Title: Lrrc14 Leucine-rich repeat-containing protein 14 in Rattus norvegicus [Q569B5]

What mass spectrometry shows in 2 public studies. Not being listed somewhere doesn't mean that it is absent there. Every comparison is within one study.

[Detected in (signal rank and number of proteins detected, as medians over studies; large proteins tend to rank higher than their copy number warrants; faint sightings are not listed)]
- spermatocytes	rank 75 of 4300 (1 study)
- spermatids	rank 91 of 4200 (1 study)
- Sertoli cells	rank 1200 of 4400 (1 study)

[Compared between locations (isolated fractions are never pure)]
- testis vs liver, both fresh frozen — Rattus norvegicus — quantified only in liver frozen (n=4)